**Gallus gallus P13538 (Myosin heavy chain, skeletal muscle, adult)**

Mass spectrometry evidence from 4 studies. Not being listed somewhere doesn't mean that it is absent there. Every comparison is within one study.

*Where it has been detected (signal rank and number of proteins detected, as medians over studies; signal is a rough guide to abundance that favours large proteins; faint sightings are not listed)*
* breast muscle: no. 32 of 840 (2 studies, 28 to 35)
* blood plasma: no. 430 of 660 (1 study)

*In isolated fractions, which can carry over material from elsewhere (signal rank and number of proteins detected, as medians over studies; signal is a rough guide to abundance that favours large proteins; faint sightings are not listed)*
* pectoralis major muscle, sarcoplasmic reticulum: no. 38 of 1700 (1 study)